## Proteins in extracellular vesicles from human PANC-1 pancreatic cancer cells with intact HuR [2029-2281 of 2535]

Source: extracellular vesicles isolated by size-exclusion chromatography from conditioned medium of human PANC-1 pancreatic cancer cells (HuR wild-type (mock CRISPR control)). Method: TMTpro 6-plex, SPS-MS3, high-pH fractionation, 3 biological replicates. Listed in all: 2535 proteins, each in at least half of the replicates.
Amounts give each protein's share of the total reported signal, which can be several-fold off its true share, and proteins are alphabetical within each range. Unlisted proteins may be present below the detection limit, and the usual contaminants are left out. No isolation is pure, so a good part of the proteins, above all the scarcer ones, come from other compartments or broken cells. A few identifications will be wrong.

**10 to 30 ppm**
gene	accession	description
ABI3BP	Q7Z7G0	Target of Nesh-SH3
ACIN1	Q9UKV3	Apoptotic chromatin condensation inducer in the nucleus
ACOX1	Q15067	Peroxisomal acyl-coenzyme A oxidase 1
ACTR10	Q9NZ32	Actin-related protein 10
AIFM1	O95831	Apoptosis-inducing factor 1, mitochondrial
AKR1B15	C9JRZ8	Aldo-keto reductase family 1 member B15
ANAPC1	Q9H1A4	Anaphase-promoting complex subunit 1
ANK1	P16157	Ankyrin-1
APEX1	P27695	DNA repair nuclease/redox regulator APEX1
ARAF	P10398	Serine/threonine-protein kinase A-Raf
ARHGAP4	P98171	Rho GTPase-activating protein 4
ARHGEF39	Q8N4T4	Rho guanine nucleotide exchange factor 39
ARIH2	O95376	E3 ubiquitin-protein ligase ARIH2
ARL6IP5	O75915	PRA1 family protein 3
ARMC8	Q8IUR7	Armadillo repeat-containing protein 8
ARMH3	Q5T2E6	Armadillo-like helical domain-containing protein 3
ATG5	Q9H1Y0	Autophagy protein 5
ATG7	O95352	Ubiquitin-like modifier-activating enzyme ATG7
ATP5PB	P24539	ATP synthase peripheral stalk subunit b, mitochondrial
ATP6V1E1	P36543	V-type proton ATPase subunit E 1
BAZ1B	Q9UIG0	Tyrosine-protein kinase BAZ1B
BMP1	P13497	Bone morphogenetic protein 1
CANT1	Q8WVQ1	Soluble calcium-activated nucleotidase 1
CAPRIN1	Q14444	Caprin-1
CAVIN3	Q969G5	Caveolae-associated protein 3
CCDC50	Q8IVM0	Coiled-coil domain-containing protein 50
CCDC88A	Q3V6T2	Girdin
CCZ1B	P86790	Vacuolar fusion protein CCZ1 homolog B
CDCA8	Q53HL2	Borealin
CDK16	Q00536	Cyclin-dependent kinase 16
CDK6	Q00534	Cyclin-dependent kinase 6
CEMIP	Q8WUJ3	Cell migration-inducing and hyaluronan-binding protein
CEP170B	Q9Y4F5	Centrosomal protein of 170 kDa protein B
CERT1	Q9Y5P4	Ceramide transfer protein
CGAS	Q8N884	Cyclic GMP-AMP synthase
CKS1B	P61024	Cyclin-dependent kinases regulatory subunit 1
CLIC3	O95833	Chloride intracellular channel protein 3
CLIC6	Q96NY7	Chloride intracellular channel protein 6
CNOT9	Q92600	CCR4-NOT transcription complex subunit 9
COASY	Q13057	Bifunctional coenzyme A synthase
COL2A1	P02458	Collagen alpha-1(II) chain
COL6A5	A8TX70	Collagen alpha-5(VI) chain
COPE	O14579	Coatomer subunit epsilon
COPG2	Q9UBF2	Coatomer subunit gamma-2
COPS3	Q9UNS2	COP9 signalosome complex subunit 3
COPS7B	Q9H9Q2	COP9 signalosome complex subunit 7b
CSNK1D	P48730	Casein kinase I isoform delta
CTBP2	P56545	C-terminal-binding protein 2
CTDSP2	O14595	Carboxy-terminal domain RNA polymerase II polypeptide A small phosphatase 2
CUL4A	Q13619	Cullin-4A
CUL4B	Q13620	Cullin-4B
DAGLB	Q8NCG7	Diacylglycerol lipase-beta
DCBLD2	Q96PD2	Discoidin, CUB and LCCL domain-containing protein 2
DENR	O43583	Density-regulated protein
DIP2A	Q14689	Disco-interacting protein 2 homolog A
DNAAF5	Q86Y56	Dynein axonemal assembly factor 5
DNAJC7	Q99615	DnaJ homolog subfamily C member 7
DNASE1L1	P49184	Deoxyribonuclease-1-like 1
DYNLT1	P63172	Dynein light chain Tctex-type 1
EDF1	O60869	Endothelial differentiation-related factor 1
EEF1E1	O43324	Eukaryotic translation elongation factor 1 epsilon-1
EHBP1	Q8NDI1	EH domain-binding protein 1
EIF1AY	O14602	Eukaryotic translation initiation factor 1A, Y-chromosomal
EIF1B	O60739	Eukaryotic translation initiation factor 1b
EIF2B2	P49770	Translation initiation factor eIF2B subunit beta
EIF2B5	Q13144	Translation initiation factor eIF2B subunit epsilon
EIF3G	O75821	Eukaryotic translation initiation factor 3 subunit G
EMC1	Q8N766	ER membrane protein complex subunit 1
ENDOD1	O94919	Endonuclease domain-containing 1 protein
ENO2	P09104	Gamma-enolase
EPB41L1	Q9H4G0	Band 4.1-like protein 1
ERBB2	P04626	Receptor tyrosine-protein kinase erbB-2
ERGIC2	Q96RQ1	Endoplasmic reticulum-Golgi intermediate compartment protein 2
ERP29	P30040	Endoplasmic reticulum resident protein 29
EXOC6B	Q9Y2D4	Exocyst complex component 6B
FIS1	Q9Y3D6	Mitochondrial fission 1 protein
FKBP15	Q5T1M5	FK506-binding protein 15
FKBP3	Q00688	Peptidyl-prolyl cis-trans isomerase FKBP3
FKBP5	Q13451	Peptidyl-prolyl cis-trans isomerase FKBP5
FMR1	Q06787	Fragile X messenger ribonucleoprotein 1
FZD7	O75084	Frizzled-7
GALK2	Q01415	N-acetylgalactosamine kinase
GAPVD1	Q14C86	GTPase-activating protein and VPS9 domain-containing protein 1
GEMIN4	P57678	Gem-associated protein 4
GGA3	Q9NZ52	ADP-ribosylation factor-binding protein GGA3
GGCT	O75223	Gamma-glutamylcyclotransferase
GGT3P	A6NGU5	Putative glutathione hydrolase 3 proenzyme
GLIPR1	P48060	Glioma pathogenesis-related protein 1
GMPPA	Q96IJ6	Mannose-1-phosphate guanylyltransferase regulatory subunit alpha
GPRIN1	Q7Z2K8	G protein-regulated inducer of neurite outgrowth 1
GPS1	Q13098	COP9 signalosome complex subunit 1
GRWD1	Q9BQ67	Glutamate-rich WD repeat-containing protein 1
HAT1	O14929	Histone acetyltransferase type B catalytic subunit
HCFC1	P51610	Host cell factor 1
HDAC2	Q92769	Histone deacetylase 2
HEBP2	Q9Y5Z4	Heme-binding protein 2
HERC2	O95714	E3 ubiquitin-protein ligase HERC2
HGD	Q93099	Homogentisate 1,2-dioxygenase
HNRNPH2	P55795	Heterogeneous nuclear ribonucleoprotein H2
HRAS	P01112	GTPase HRas
HYCC1	Q9BYI3	Hyccin
IFIT3	O14879	Interferon-induced protein with tetratricopeptide repeats 3
IGFBP2	P18065	Insulin-like growth factor-binding protein 2
IPO11	Q9UI26	Importin-11
ISOC1	Q96CN7	Isochorismatase domain-containing protein 1
JPT1	Q9UK76	Jupiter microtubule associated homolog 1
KCTD10	Q9H3F6	BTB/POZ domain-containing adapter for CUL3-mediated RhoA degradation protein 3
KCTD12	Q96CX2	BTB/POZ domain-containing protein KCTD12
KIF20B	Q96Q89	Kinesin-like protein KIF20B
KLC2	Q9H0B6	Kinesin light chain 2
KPNA1	P52294	Importin subunit alpha-5
KYAT3	Q6YP21	Kynurenine--oxoglutarate transaminase 3
LAMTOR1	Q6IAA8	Ragulator complex protein LAMTOR1
LDLRAP1	Q5SW96	Low density lipoprotein receptor adapter protein 1
LGALSL	Q3ZCW2	Galectin-related protein
LRP1B	Q9NZR2	Low-density lipoprotein receptor-related protein 1B
LRSAM1	Q6UWE0	E3 ubiquitin-protein ligase LRSAM1
MAP1S	Q66K74	Microtubule-associated protein 1S
MAP4K3	Q8IVH8	Mitogen-activated protein kinase kinase kinase kinase 3
MBLAC2	Q68D91	Acyl-coenzyme A thioesterase MBLAC2
MBOAT7	Q96N66	Membrane-bound acylglycerophosphatidylinositol O-acyltransferase MBOAT7
MESD	Q14696	LRP chaperone MESD
MLEC	Q14165	Malectin
MME	P08473	Neprilysin
MOB3A	Q96BX8	MOB kinase activator 3A
MTA2	O94776	Metastasis-associated protein MTA2
MTM1	Q13496	Myotubularin
MTMR1	Q13613	Phosphatidylinositol-3-phosphate phosphatase MTMR1
MTMR10	Q9NXD2	Myotubularin-related protein 10
MVK	Q03426	Mevalonate kinase
MXRA8	Q9BRK3	Matrix remodeling-associated protein 8
MYLK	Q15746	Myosin light chain kinase, smooth muscle
NASP	P49321	Nuclear autoantigenic sperm protein
NAT1	P18440	Arylamine N-acetyltransferase 1
NIBAN1	Q9BZQ8	Protein Niban 1
NLN	Q9BYT8	Neurolysin, mitochondrial
NOA1	Q8NC60	Nitric oxide-associated protein 1
NOC2L	Q9Y3T9	Nucleolar complex protein 2 homolog
NOP56	O00567	Nucleolar protein 56
NOTCH3	Q9UM47	Neurogenic locus notch homolog protein 3
NUCB1	Q02818	Nucleobindin-1
OBSL1	O75147	Obscurin-like protein 1
OLFML3	Q9NRN5	Olfactomedin-like protein 3
OSBPL9	Q96SU4	Oxysterol-binding protein-related protein 9
OTUD7B	Q6GQQ9	OTU domain-containing protein 7B
PALS1	Q8N3R9	Protein PALS1
PANK4	Q9NVE7	4'-phosphopantetheine phosphatase
PARD6B	Q9BYG5	Partitioning defective 6 homolog beta
PCBD1	P61457	Pterin-4-alpha-carbinolamine dehydratase
PCDHGC3	Q9UN70	Protocadherin gamma-C3
PCID2	Q5JVF3	PCI domain-containing protein 2
PCNT	O95613	Pericentrin
PCYOX1L	Q8NBM8	Prenylcysteine oxidase 1-like
PDCL3	Q9H2J4	Phosducin-like protein 3
PDE8A	O60658	High affinity cAMP-specific and IBMX-insensitive 3',5'-cyclic phosphodiesterase 8A
PDXDC1	Q6P996	Pyridoxal-dependent decarboxylase domain-containing protein 1
PEF1	Q9UBV8	Peflin
PELO	Q9BRX2	Protein pelota homolog
PGLS	O95336	6-phosphogluconolactonase
PHACTR4	Q8IZ21	Phosphatase and actin regulator 4
PHB1	P35232	Prohibitin 1
PHGDH	O43175	D-3-phosphoglycerate dehydrogenase
PIK3C2A	O00443	Phosphatidylinositol 4-phosphate 3-kinase C2 domain-containing subunit alpha
PIP4K2B	P78356	Phosphatidylinositol 5-phosphate 4-kinase type-2 beta
PIP5K1A	Q99755	Phosphatidylinositol 4-phosphate 5-kinase type-1 alpha
PLEKHN1	Q494U1	Pleckstrin homology domain-containing family N member 1
PLOD2	O00469	Procollagen-lysine,2-oxoglutarate 5-dioxygenase 2
PNP	P00491	Purine nucleoside phosphorylase
POLR1C	O15160	DNA-directed RNA polymerases I and III subunit RPAC1
POLR2A	P24928	DNA-directed RNA polymerase II subunit RPB1
PPCS	Q9HAB8	Phosphopantothenate--cysteine ligase
PPIL1	Q9Y3C6	Peptidyl-prolyl cis-trans isomerase-like 1
PPM1A	P35813	Protein phosphatase 1A
PPP1CB	P62140	Serine/threonine-protein phosphatase PP1-beta catalytic subunit
PPP6R3	Q5H9R7	Serine/threonine-protein phosphatase 6 regulatory subunit 3
PRNP	P04156	Major prion protein
PSMD9	O00233	26S proteasome non-ATPase regulatory subunit 9
PTPN6	P29350	Tyrosine-protein phosphatase non-receptor type 6
PTPRF	P10586	Receptor-type tyrosine-protein phosphatase F
PTRH2	Q9Y3E5	Peptidyl-tRNA hydrolase 2, mitochondrial
PUF60	Q9UHX1	Poly(U)-binding-splicing factor PUF60
PURA	Q00577	Transcriptional activator protein Pur-alpha
PYCR3	Q53H96	Pyrroline-5-carboxylate reductase 3
QSOX1	O00391	Sulfhydryl oxidase 1
RABGGTB	P53611	Geranylgeranyl transferase type-2 subunit beta
RAE1	P78406	mRNA export factor RAE1
RCC1	P18754	Regulator of chromosome condensation
RELL1	Q8IUW5	RELT-like protein 1
RICTOR	Q6R327	Rapamycin-insensitive companion of mTOR
RPAP3	Q9H6T3	RNA polymerase II-associated protein 3
RPS28	P62857	Small ribosomal subunit protein eS28
RRM2	P31350	Ribonucleoside-diphosphate reductase subunit M2
RTCA	O00442	RNA 3'-terminal phosphate cyclase
SAE1	Q9UBE0	SUMO-activating enzyme subunit 1
SAR1B	Q9Y6B6	Small COPII coat GTPase SAR1B
SCCPDH	Q8NBX0	Saccharopine dehydrogenase-like oxidoreductase
SCRN2	Q96FV2	Secernin-2
SCYL2	Q6P3W7	SCY1-like protein 2
SEC23A	Q15436	Protein transport protein Sec23A
SF3A3	Q12874	Splicing factor 3A subunit 3
SF3B6	Q9Y3B4	Splicing factor 3B subunit 6
SLC23A2	Q9UGH3	Solute carrier family 23 member 2
SMU1	Q2TAY7	WD40 repeat-containing protein SMU1
SORL1	Q92673	Sortilin-related receptor
SPART	Q8N0X7	Spartin
SPRY2	O43597	Protein sprouty homolog 2
SPTBN2	O15020	Spectrin beta chain, non-erythrocytic 2
SRP14	P37108	Signal recognition particle 14 kDa protein
SRSF3	P84103	Serine/arginine-rich splicing factor 3
SSR4	P51571	Translocon-associated protein subunit delta
STAMBP	O95630	STAM-binding protein
STAU1	O95793	Double-stranded RNA-binding protein Staufen homolog 1
STRN3	Q13033	Striatin-3
STXBP5	Q5T5C0	Syntaxin-binding protein 5
SUB1	P53999	Activated RNA polymerase II transcriptional coactivator p15
TBC1D23	Q9NUY8	TBC1 domain family member 23
TBC1D24	Q9ULP9	TBC1 domain family member 24
TBL1XR1	Q9BZK7	F-box-like/WD repeat-containing protein TBL1XR1
TECR	Q9NZ01	Very-long-chain enoyl-CoA reductase
TGFB1	P01137	Transforming growth factor beta-1 proprotein
TIGAR	Q9NQ88	Fructose-2,6-bisphosphatase TIGAR
TIMM50	Q3ZCQ8	Mitochondrial import inner membrane translocase subunit TIM50
TKFC	Q3LXA3	Triokinase/FMN cyclase
TMC6	Q7Z403	Transmembrane channel-like protein 6
TMOD3	Q9NYL9	Tropomodulin-3
TNFRSF10A	O00220	Tumor necrosis factor receptor superfamily member 10A
TNIK	Q9UKE5	TRAF2 and NCK-interacting protein kinase
TOR1B	O14657	Torsin-1B
TPD52L2	O43399	Tumor protein D54
TRAM1	Q15629	Translocating chain-associated membrane protein 1
TRAPPC5	Q8IUR0	Trafficking protein particle complex subunit 5
TRIM47	Q96LD4	E3 ubiquitin-protein ligase TRIM47
TRIP11	Q15643	Thyroid receptor-interacting protein 11
TXNDC12	O95881	Thioredoxin domain-containing protein 12
TYMS	P04818	Thymidylate synthase
UBA2	Q9UBT2	SUMO-activating enzyme subunit 2
UFD1	Q92890	Ubiquitin recognition factor in ER-associated degradation protein 1
UROD	P06132	Uroporphyrinogen decarboxylase
USP12	O75317	Ubiquitin carboxyl-terminal hydrolase 12
VMA21	Q3ZAQ7	Vacuolar ATPase assembly integral membrane protein VMA21
VPS36	Q86VN1	Vacuolar protein-sorting-associated protein 36
VPS51	Q9UID3	Vacuolar protein sorting-associated protein 51 homolog
VTI1B	Q9UEU0	Vesicle transport through interaction with t-SNAREs homolog 1B
WASHC2A	Q641Q2	WASH complex subunit 2A
WASL	O00401	Actin nucleation-promoting factor WASL
WBP2	Q969T9	WW domain-binding protein 2
WDR91	A4D1P6	WD repeat-containing protein 91
XYLT2	Q9H1B5	Xylosyltransferase 2
YIPF4	Q9BSR8	Protein YIPF4
ZC3H15	Q8WU90	Zinc finger CCCH domain-containing protein 15
ZFAND2B	Q8WV99	AN1-type zinc finger protein 2B
ZNF280C	Q8ND82	Zinc finger protein 280C
ZPR1	O75312	Zinc finger protein ZPR1